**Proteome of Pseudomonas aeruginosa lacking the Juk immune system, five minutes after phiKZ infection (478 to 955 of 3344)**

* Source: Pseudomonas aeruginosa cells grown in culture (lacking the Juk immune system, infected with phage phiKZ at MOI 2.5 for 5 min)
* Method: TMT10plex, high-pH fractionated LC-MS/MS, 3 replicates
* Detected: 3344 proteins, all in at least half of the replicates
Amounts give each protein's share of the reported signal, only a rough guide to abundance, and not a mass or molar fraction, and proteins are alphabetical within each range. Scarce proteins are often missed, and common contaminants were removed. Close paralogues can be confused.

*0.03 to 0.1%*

| Gene | Description |
| --- | --- |
| astB | N-succinylarginine dihydrolase |
| folD | Bifunctional protein FolD |
| ftsY | Signal recognition particle receptor FtsY |
| gap | Glyceraldehyde-3-phosphate dehydrogenase |
| PA2980 | UPF0434 protein PA2980 |
| PA3728 | DNA repair protein |
| PA4322 | AAA domain-containing protein |
| PA4431 | Ubiquinol-cytochrome c reductase iron-sulfur subunit |
| PA4491 | DUF2138 domain-containing protein |
| parE | DNA topoisomerase 4 subunit B |
| Q8SD92 | PHIKZ070 |
| ribB | 3,4-dihydroxy-2-butanone 4-phosphate synthase |
| rmlB | dTDP-glucose 4,6-dehydratase |
| tolQ | Tol-Pal system protein TolQ |
| ubiE | Ubiquinone/menaquinone biosynthesis C-methyltransferase UbiE |
| xpt | Xanthine phosphoribosyltransferase |

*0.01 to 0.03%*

| Gene | Name |
| --- | --- |
| acpP1 | Acyl carrier protein 1 |
| adhA | Alcohol dehydrogenase |
| aguA | Agmatine deiminase |
| algR | Positive alginate biosynthesis regulatory protein |
| algU | RNA polymerase sigma-H factor |
| alr | Alanine racemase, biosynthetic |
| ambE | AMB antimetabolite synthetase AmbE |
| amgK | N-acetylmuramate/N-acetylglucosamine kinase |
| amn | AMP nucleosidase |
| anr | Transcriptional activator protein anr |
| aotP | Arginine/ornithine transport ATP-binding protein AotP |
| apaH | Bis(5'-nucleosyl)-tetraphosphatase, symmetrical |
| argA | Amino-acid acetyltransferase |
| argJ | Arginine biosynthesis bifunctional protein ArgJ |
| aroC | Chorismate synthase |
| astA | Arginine N-succinyltransferase subunit alpha |
| bauC | Malonate-semialdehyde dehydrogenase |
| bcp | Thioredoxin peroxidase |
| bdlA | Biofilm dispersion protein BdlA |
| betB | NAD/NADP-dependent betaine aldehyde dehydrogenase |
| bfrB | Bacterioferritin BfrB |
| bkdB | Lipoamide acyltransferase component of branched-chain alpha-keto acid dehydrogenase complex |
| cbrB | Two-component response regulator CbrB |
| ccoO2 | Cytochrome c oxidase, cbb3-type, CcoO subunit |
| ccoP2 | Cbb3-type cytochrome c oxidase subunit |
| cheR1 | Chemotaxis protein methyltransferase 1 |
| clpP2 | ATP-dependent Clp protease proteolytic subunit 2 |
| cmk | Cytidylate kinase |
| coaC | Coenzyme A biosynthesis bifunctional protein CoaBC |
| coaD | Phosphopantetheine adenylyltransferase |
| cobW | Zinc chaperone CobW |
| crc | Catabolite repression control protein |
| csrA | Translational regulator CsrA |
| ctpH | Methyl-accepting chemotaxis protein CtpH |
| cycH | Cytochrome c-type biogenesis protein CycH |
| cyoC | Cytochrome bo(3) ubiquinol oxidase subunit 3 |
| cysB | Transcriptional regulator CysB |
| cysE | Serine O-acetyltransferase |
| cysK | Cysteine synthase |
| cysM | Cysteine synthase B |
| dbpA | RNA helicase DbpA |
| dctA2 | C4-dicarboxylate transport protein 2 |
| dctD | C4-dicarboxylate transport transcriptional regulatory protein DctD |
| def | Peptide deformylase |
| der | GTPase Der |
| dnaB | Replicative DNA helicase |
| dnaG | DNA primase |
| dnaQ | DNA polymerase III subunit epsilon |
| dnaX | DNA polymerase III subunit gamma/tau |
| dsbA | Thiol:disulfide interchange protein DsbA |
| dsbC | Thiol:disulfide interchange protein |
| dxs | 1-deoxy-D-xylulose-5-phosphate synthase |
| eco | Ecotin |
| era | GTPase Era |
| exsD | Transcriptional antiactivator ExsD |
| fadA | 3-ketoacyl-CoA thiolase |
| fahA | Fumarylacetoacetase |
| fdnG | Formate dehydrogenase-O, major subunit |
| fgtA | Flagellar glycosyl transferase, FgtA |
| fimL | Scaffold protein FimL |
| fimX | FimX |
| fleR | Response regulator protein FleR |
| fliD | B-type flagellar hook-associated protein 2 |
| fmt | Methionyl-tRNA formyltransferase |
| folE2 | GTP cyclohydrolase 1 2 |
| folP | Dihydropteroate synthase |
| ftsI | Peptidoglycan D,D-transpeptidase FtsI |
| ftsK | DNA translocase FtsK |
| fumC2 | Fumarate hydratase class II 2 |
| fur | Ferric uptake regulation protein |
| galU | UTP--glucose-1-phosphate uridylyltransferase |
| gcvP1 | Glycine dehydrogenase (decarboxylating) 1 |
| gcvT | Aminomethyltransferase |
| ggt | Glutathione hydrolase proenzyme |
| glmU | Bifunctional protein GlmU |
| glnE | Bifunctional glutamine synthetase adenylyltransferase/adenylyl-removing enzyme |
| gloA1 | Lactoylglutathione lyase |
| glpK1 | Glycerol kinase 1 |
| glpK2 | Glycerol kinase 2 |
| gltB | Glutamate synthase large chain |
| gltP | Probable proton/glutamate-aspartate symporter |
| glyQ | Glycine--tRNA ligase alpha subunit |
| gor | Glutathione reductase |
| gpsA | Glycerol-3-phosphate dehydrogenase [NAD(P)+] |
| gshA | Glutamate--cysteine ligase |
| gshB | Glutathione synthetase |
| hemF | Oxygen-dependent coproporphyrinogen-III oxidase |
| hflX | GTPase HflX |
| hisA | 1-(5-phosphoribosyl)-5-[(5-phosphoribosylamino)methylideneamino] imidazole-4-carboxamide isomerase |
| hisB | Imidazoleglycerol-phosphate dehydratase |
| hisC1 | Histidinol-phosphate aminotransferase 1 |
| hisC2 | Histidinol-phosphate aminotransferase 2 |
| hisF1 | Imidazole glycerol phosphate synthase subunit hisF1 |
| hisG | ATP phosphoribosyltransferase |
| hisH1 | Imidazole glycerol phosphate synthase subunit HisH 1 |
| hisZ | ATP phosphoribosyltransferase regulatory subunit |
| hitA | Ferric iron-binding periplasmic protein HitA |
| holB | DNA polymerase III subunit delta' |
| hpd | 4-hydroxyphenylpyruvate dioxygenase |
| hslO | 33 kDa chaperonin |
| hslV | ATP-dependent protease subunit HslV |
| hutU | Urocanate hydratase |
| ibpA | Heat-shock protein IbpA |
| imm2 | Pyocin-S2 immunity protein |
| iscU | Iron-sulfur cluster assembly scaffold protein IscU |
| ispB | Octaprenyl-diphosphate synthase |
| katB | Catalase |
| kdsB | 3-deoxy-manno-octulosonate cytidylyltransferase |
| kdsD | Arabinose 5-phosphate isomerase KdsD |
| L7SZ42 | PHIKZ260.1 |
| L7T0M9 | PHIKZ283.1 |
| lepB | Signal peptidase I |
| leuA | 2-isopropylmalate synthase |
| lipA | Lipoyl synthase |
| liuA | Putative isovaleryl-CoA dehydrogenase |
| lnt | Apolipoprotein N-acyltransferase |
| lpdV | Dihydrolipoyl dehydrogenase |
| lpxO2 | Lipopolysaccharide biosynthetic protein LpxO2 |
| ltaE | Low specificity L-threonine aldolase |
| lysA | Diaminopimelate decarboxylase |
| maeA | NAD-dependent malic enzyme |
| mcpA | Methyl-accepting chemotaxis protein McpA |
| mcpK | Methyl-accepting chemotaxis protein McpK |
| mcpN | Methyl-accepting chemotaxis protein McpN |
| mdcE | Malonate decarboxylase gamma subunit |
| metN2 | Methionine import ATP-binding protein MetN 2 |
| metY | Homocysteine synthase |
| mexC | Resistance-Nodulation-Cell Division (RND) multidrug efflux membrane fusion protein MexC |
| mfd | Transcription-repair-coupling factor |
| mmsA | Methylmalonate-semialdehyde dehydrogenase [acylating] |
| mnmA | tRNA-specific 2-thiouridylase MnmA |
| mnmG | tRNA uridine 5-carboxymethylaminomethyl modification enzyme MnmG |
| mrcA | Penicillin-binding protein 1A |
| msbA | ATP-dependent lipid A-core flippase |
| mtnA | Methylthioribose-1-phosphate isomerase |
| mucB | Sigma factor AlgU regulatory protein MucB |
| murC | UDP-N-acetylmuramate--L-alanine ligase |
| murD | UDP-N-acetylmuramoylalanine--D-glutamate ligase |
| murE | UDP-N-acetylmuramoyl-L-alanyl-D-glutamate--2,6-diaminopimelate ligase |
| murG | UDP-N-acetylglucosamine--N-acetylmuramyl-(pentapeptide) pyrophosphoryl-undecaprenol N-acetylglucosamine transferase |
| mutL | DNA mismatch repair protein MutL |
| nadA | Quinolinate synthase |
| nadE | NH(3)-dependent NAD(+) synthetase |
| nagZ | Beta-hexosaminidase |
| nfuA | Fe/S biogenesis protein NfuA |
| nirS | Nitrite reductase |
| nqrC | Na(+)-translocating NADH-quinone reductase subunit C |
| nqrF | Na(+)-translocating NADH-quinone reductase subunit F |
| nuoE | NADH-quinone oxidoreductase subunit E |
| nuoI | NADH-quinone oxidoreductase subunit I |
| nusB | Transcription antitermination protein NusB |
| opdC | Histidine porin OpdC |
| opgH | Glucans biosynthesis glucosyltransferase H |
| oxyR | OxyR |
| PA0020 | LysM domain-containing protein |
| PA0039 | DUF1161 domain-containing protein |
| PA0041 | Probable hemagglutinin |
| PA0055 | DUF1993 domain-containing protein |
| PA0126 | Lipoprotein |
| PA0165 | Nucleoside-specific outer membrane channel protein Tsx |
| PA0277 | Peptidase_M48 domain-containing protein |
| PA0315 | DUF4399 domain-containing protein |
| PA0354 | Class I SAM-dependent rRNA methyltransferase |
| PA0372 | Probable zinc protease |
| PA0387 | dITP/XTP pyrophosphatase |
| PA0399 | Cystathionine beta-synthase |
| PA0508 | Probable acyl-CoA dehydrogenase |
| PA0537 | LemA family protein |
| PA0541 | Cytochrome C |
| PA0605 | Probable permease of ABC transporter |
| PA0745 | Probable enoyl-CoA hydratase/isomerase |
| PA0789 | Probable amino acid permease |
| PA0794 | Aconitate hydratase |
| PA0833 | OmpA-like domain-containing protein |
| PA0856 | DUF2059 domain-containing protein |
| PA0902 | Beta_elim_lyase domain-containing protein |
| PA0937 | DUF2058 domain-containing protein |
| PA0938 | Chain-length determining protein |
| PA0943 | Dehydrogenase |
| PA0959 | HIT domain-containing protein |
| PA0961 | Probable cold-shock protein |
| PA1041 | Probable outer membrane protein |
| PA1048 | Probable outer membrane protein |
| PA1053 | Rick_17kDa_Anti domain-containing protein |
| PA1064 | Lipoprotein |
| PA1068 | Probable heat shock protein (Hsp90 family) |
| PA1228 | Bacteriophage protein |
| PA1339 | Amino acid ABC transporter ATP binding protein |
| PA1372 | DNA helicase |
| PA1458 | Histidine kinase |
| PA1464 | Probable purine-binding chemotaxis protein |
| PA1551 | Probable ferredoxin |
| PA1608 | Probable chemotaxis transducer |
| PA1689 | Sulfatase domain-containing protein |
| PA1742 | Probable amidotransferase |
| PA1748 | Probable enoyl-CoA hydratase/isomerase |
| PA1750 | Phospho-2-dehydro-3-deoxyheptonate aldolase |
| PA1766 | ATP-grasp domain-containing protein |
| PA1767 | Inactive transglutaminase fused to 7 transmembrane helices |
| PA1772 | Putative 4-hydroxy-4-methyl-2-oxoglutarate aldolase |
| PA1828 | Probable short-chain dehydrogenase |
| PA1832 | Probable protease |
| PA1833 | Probable oxidoreductase |
| PA1930 | Probable chemotaxis transducer |
| PA1969 | Peptidase inhibitor I78 family protein |
| PA2069 | Probable carbamoyl transferase |
| PA2252 | Probable AGCS sodium/alanine/glycine symporter |
| PA2265 | Gluconate dehydrogenase |
| PA2323 | Probable glyceraldehyde-3-phosphate dehydrogenase |
| PA2330 | Acyl-CoA_dh_N domain-containing protein |
| PA2331 | CMD domain-containing protein |
| PA2378 | Probable aldehyde dehydrogenase |
| PA2453 | Lipoprotein |
| PA2462 | Haemagg_act domain-containing protein |
| PA2463 | POTRA domain-containing protein |
| PA2553 | Probable acyl-CoA thiolase |
| PA2573 | Probable chemotaxis transducer |
| PA2575 | Nitroreductase domain-containing protein |
| PA2582 | ProQ domain-containing protein |
| PA2659 | PepSY domain-containing protein |
| PA2667 | Transcriptional regulator |
| PA2707 | AAA domain-containing protein |
| PA2732 | Type I site-specific deoxyribonuclease |
| PA2734 | Restriction endonuclease subunit S |
| PA2765 | Dyp-type peroxidase |
| PA2770 | Uncharacterized isomerase PA2770 |
| PA2776 | DAO domain-containing protein |
| PA2815 | Acyl-coenzyme A dehydrogenase |
| PA2823 | DUF815 domain-containing protein |
| PA2828 | Probable aminotransferase |
| PA2854 | YkuD domain-containing protein |
| PA2867 | Probable chemotaxis transducer |
| PA2900 | Probable outer membrane protein |
| PA2920 | Probable chemotaxis transducer |
| PA2973 | Probable peptidase |
| PA2983 | Probable tolQ-type transport protein |
| PA3004 | S-methyl-5'-thioinosine phosphorylase |
| PA3021 | LprI domain-containing protein |
| PA3046 | DUF469 domain-containing protein |
| PA3047 | Probable D-alanyl-D-alanine carboxypeptidase |
| PA3295 | Probable HIT family protein |
| PA3313 | PBPb domain-containing protein |
| PA3402 | HlyD_D23 domain-containing protein |
| PA3413 | YebG family protein |
| PA3440 | DUF1244 domain-containing protein |
| PA3459 | Probable glutamine amidotransferase |
| PA3468 | Mechanosensitive ion channel protein MscS |
| PA3481 | Iron-sulfur cluster carrier protein |
| PA3539 | UPF0246 protein PA3539 |
| PA3567 | Zinc-type alcohol dehydrogenase-like protein |
| PA3611 | Quorum-sensing-regulated virulence factor |
| PA3613 | XFP_N domain-containing protein |
| PA3641 | Probable amino acid permease |
| PA3659 | Probable aminotransferase |
| PA3664 | ArsC family reductase |
| PA3674 | Lipoprotein |
| PA3712 | Tellurite resistance TerB family protein |
| PA3804 | HTH cro/C1-type domain-containing protein |
| PA3819 | Rick_17kDa_Anti domain-containing protein |
| PA3828 | Lipopolysaccharide export system permease protein LptF |
| PA3849 | Nucleoid-associated protein PA3849 |
| PA3950 | Probable ATP-dependent RNA helicase |
| PA3965 | Probable transcriptional regulator |
| PA3972 | Probable acyl-CoA dehydrogenase |
| PA3981 | PhoH domain-containing protein |
| PA3983 | HlyC/CorC family transporter |
| PA4078 | Probable nonribosomal peptide synthetase |
| PA4115 | AMP nucleosidase |
| PA4163 | Amidase |
| PA4199 | Probable acyl-CoA dehydrogenase |
| PA4292 | Phosphate transporter |
| PA4390 | Peptide chain release factor RF-3 |
| PA4394 | Small-conductance mechanosensitive channel |
| PA4395 | Cyclic di-GMP-binding protein PA4395 |
| PA4400 | Probable pyrophosphohydrolase |
| PA4423 | Penicillin-binding protein activator |
| PA4454 | MlaD domain-containing protein |
| PA4458 | 3-deoxy-D-manno-octulosonate 8-phosphate phosphatase KdsC |
| PA4461 | Lipopolysaccharide export system ATP-binding protein LptB |
| PA4474 | Metalloprotease TldD |
| PA4520 | Probable chemotaxis transducer |
| PA4620 | 2Fe-2S ferredoxin-type domain-containing protein |
| PA4621 | Probable oxidoreductase |
| PA4633 | Probable chemotaxis transducer |
| PA4645 | Probable purine/pyrimidine phosphoribosyl transferase |
| PA4667 | TPR repeat-containing protein PA4667 |
| PA4675 | Probable TonB-dependent receptor |
| PA4689 | MCE family protein |
| PA4715 | Probable aminotransferase |
| PA4739 | BON domain-containing protein |
| PA4753 | Probable RNA-binding protein PA4753 |
| PA4842 | DUF2333 domain-containing protein |
| PA4907 | Probable short-chain dehydrogenase |
| PA4915 | Probable chemotaxis transducer |
| PA4961 | Histidine kinase |
| PA4963 | ABC_trans_aux domain-containing protein |
| PA4972 | DUF3298 domain-containing protein |
| PA5004 | Probable glycosyl transferase |
| PA5022 | Mechanosensitive channel MscK |
| PA5037 | SPOR domain-containing protein |
| PA5052 | SPOR domain-containing protein |
| PA5076 | Probable binding protein component of ABC transporter |
| PA5130 | Rhodanese domain-containing protein |
| PA5133 | Peptidase_M23 domain-containing protein |
| PA5209 | CYTH domain-containing protein |
| PA5210 | Probable secretion pathway ATPase |
| PA5232 | Biotin_lipoyl_2 domain-containing protein |
| PA5245 | Glyoxalase |
| PA5252 | Probable ATP-binding component of ABC transporter |
| PA5257 | HemY_N domain-containing protein |
| PA5258 | Heme biosynthesis operon protein HemX |
| PA5285 | Transcriptional regulator SutA |
| PA5313 | Probable pyridoxal-dependent aminotransferase |
| PA5521 | Probable short-chain dehydrogenase |
| pagL | Lipid A deacylase PagL |
| panB2 | 3-methyl-2-oxobutanoate hydroxymethyltransferase 2 |
| panC | Pantothenate synthetase |
| pchD | Pyochelin synthase PchD |
| pchF | Pyochelin synthetase PchF |
| pdxH | Pyridoxine/pyridoxamine 5'-phosphate oxidase |
| pdxJ | Pyridoxine 5'-phosphate synthase |
| pepP | Aminopeptidase P |
| pgi | Glucose-6-phosphate isomerase |
| pgl | 6-phosphogluconolactonase |
| PHIKZ039 | Phage tubulin-like protein |
| phzB1 | Phenazine biosynthesis protein PhzB1 |
| pilB | Type IV pilus assembly ATPase PilB |
| pilG | Protein PilG |
| pilH | Protein PilH |
| pilM | Type IV pilus inner membrane component PilM |
| pilP | Type IV pilus inner membrane component PilP |
| pilR | Response regulator protein PilR |
| pilT | Type IV pilus retractation ATPase PilT |
| pilY1 | Type IV pilus biogenesis factor PilY1 |
| pmbA | PmbA protein |
| pncB1 | Nicotinate phosphoribosyltransferase 1 |
| potA | Spermidine/putrescine import ATP-binding protein PotA |
| potD | Putrescine/cadaverine-binding protein |
| ppiA | Peptidyl-prolyl cis-trans isomerase A |
| ppk | Polyphosphate kinase |
| ppk2 | GDP-polyphosphate phosphotransferase |
| ppx | Exopolyphosphatase |
| prfA | Peptide chain release factor 1 |
| proB | Glutamate 5-kinase |
| prpB | 2-methylisocitrate lyase |
| psd | Phosphatidylserine decarboxylase proenzyme |
| pslB | Mannose-1-phosphate guanylyltransferase |
| pslE | PslE |
| pssA | CDP-diacylglycerol--serine O-phosphatidyltransferase |
| pstB | Phosphate import ATP-binding protein PstB |
| pta | Phosphate acetyltransferase |
| ptsN | Nitrogen regulatory protein |
| ptsP | Phosphoenolpyruvate--protein phosphotransferase |
| purE | N5-carboxyaminoimidazole ribonucleotide mutase |
| purK | N5-carboxyaminoimidazole ribonucleotide synthase |
| purT | Formate-dependent phosphoribosylglycinamide formyltransferase |
| pyrB | Aspartate carbamoyltransferase catalytic subunit |
| pyrC | Dihydroorotase |
| pyrC' | Dihydroorotase-like protein |
| pyrD | Dihydroorotate dehydrogenase (quinone) |
| pyrE | Orotate phosphoribosyltransferase |
| Q8SCM5 | PHIKZ287 |
| Q8SCM6 | PHIKZ286 |
| Q8SCM9 | PHIKZ283 |
| Q8SCN4 | PHIKZ278 |
| Q8SCN6 | PHIKZ276 |
| Q8SCN9 | PHIKZ273 |
| Q8SCP9 | PHIKZ263 |
| Q8SCR2 | PHIKZ250 |
| Q8SCS7 | Thymidylate synthase |
| Q8SCT0 | PHIKZ232 |
| Q8SCU3 | PHIKZ219 |
| Q8SCV4 | PHIKZ208 |
| Q8SCX5 | PHIKZ187 |
| Q8SD17 | PHIKZ145 |
| Q8SD37 | PHIKZ125 |
| Q8SD38 | PHIKZ124 |
| Q8SD53 | PHIKZ109 |
| Q8SD67 | PHIKZ095 |
| Q8SD69 | PHIKZ093 |
| Q8SD73 | PHIKZ089 |
| Q8SD76 | PHIKZ086 |
| Q8SD88 | PHIKZ074 |
| Q8SD91 | PHIKZ071 |
| Q8SD93 | PHIKZ069 |
| Q8SD94 | PHIKZ068 |
| Q8SDB0 | PHIKZ052 |
| Q8SDC4 | PHIKZ038 |
| Q8SDC6 | PHIKZ036 |
| Q8SDD2 | PHIKZ030 |
| Q8SDD3 | PHIKZ029 |
| Q8SDE6 | PHIKZ016 |
| Q8SDE7 | PHIKZ015 |
| quiP | Acyl-homoserine lactone acylase QuiP |
| rbsA | Ribose transport protein RbsA |
| recJ | Single-stranded-DNA-specific exonuclease RecJ |
| relA | GTP pyrophosphokinase |
| rep | ATP-dependent DNA helicase Rep |
| ribA | GTP cyclohydrolase-2 |
| ribC | Riboflavin synthase alpha chain |
| rimO | Ribosomal protein uS12 methylthiotransferase RimO |
| rimP | Ribosome maturation factor RimP |
| rlmB | 23S rRNA (guanosine-2'-O-)-methyltransferase RlmB |
| rlmN | Dual-specificity RNA methyltransferase RlmN |
| rlpA | Endolytic peptidoglycan transglycosylase RlpA |
| rluD | Ribosomal large subunit pseudouridine synthase D |
| rmlD | dTDP-4-dehydrorhamnose reductase |
| rnc | Ribonuclease 3 |
| rpe | Ribulose-phosphate 3-epimerase |
| rph | Ribonuclease PH |
| rpiA | Ribose-5-phosphate isomerase A |
| rpmD | Large ribosomal subunit protein uL30 |
| rpoN | RNA polymerase sigma-54 factor |
| rsfS | Ribosomal silencing factor RsfS |
| rsmG | Ribosomal RNA small subunit methyltransferase G |
| sdhD | Succinate dehydrogenase hydrophobic membrane anchor subunit |
| secF | Protein translocase subunit SecF |
| serC | Phosphoserine aminotransferase |
| smc | Chromosome partition protein Smc |
| smpB | SsrA-binding protein |
| speE1 | Polyamine aminopropyltransferase 1 |
| spoT | Guanosine-3',5'-bis(diphosphate) 3'-diphosphatase |
| spuB | Probable glutamine synthetase |
| spuD | Putrescine-binding periplasmic protein SpuD |
| spuF | Spermidine/putrescine import ATP-binding protein PotA |
| spuI | Probable glutamine synthetase |
| tal | Transaldolase |
| tgt | Queuine tRNA-ribosyltransferase |
| thiI | tRNA sulfurtransferase |
| thrB | Homoserine kinase |
| thrH | Phosphoserine phosphatase ThrH |
| thyA | Thymidylate synthase |
| tlpQ | Methyl-accepting chemotaxis protein TlpQ |
| tolA | Tol-Pal system protein TolA |
| tpiA | Triosephosphate isomerase |
| trhO | tRNA uridine(34) hydroxylase |
| trkA | Trk system potassium uptake protein TrkA |
| trmA | tRNA/tmRNA (uracil-C(5))-methyltransferase |
| trmJ | tRNA (cytidine/uridine-2'-O-)-methyltransferase TrmJ |
| trpB | Tryptophan synthase beta chain |
| trpC | Indole-3-glycerol phosphate synthase |
| trpE | Anthranilate synthase component 1 |
| truB | tRNA pseudouridine synthase B |
| tssK1 | Type VI secretion system baseplate component TssK1 |
| tssM1 | Type VI secretion system component TssM1 |
| ttcA | tRNA-cytidine(32) 2-sulfurtransferase |
| ubiB | Probable protein kinase UbiB |
| ubiD | 3-octaprenyl-4-hydroxybenzoate carboxy-lyase |
| ubiG | Ubiquinone biosynthesis O-methyltransferase |
| ubiK | Ubiquinone biosynthesis accessory factor UbiK |
| ureD | Urease accessory protein UreD |
| uup | ATP-binding protein Uup |
| uvrA | UvrABC system protein A |
| uvrB | UvrABC system protein B |
| vfr | cAMP-activated global transcriptional regulator Vfr |
| wbpG | LPS biosynthesis protein WbpG |
| wbpM | Nucleotide sugar epimerase/dehydratase WbpM |
| wspA | Probable chemotaxis transducer |
| xenB | Xenobiotic reductase |
| xthA | Exodeoxyribonuclease III |
| zipA | Cell division protein ZipA |
| zwf | Glucose-6-phosphate 1-dehydrogenase |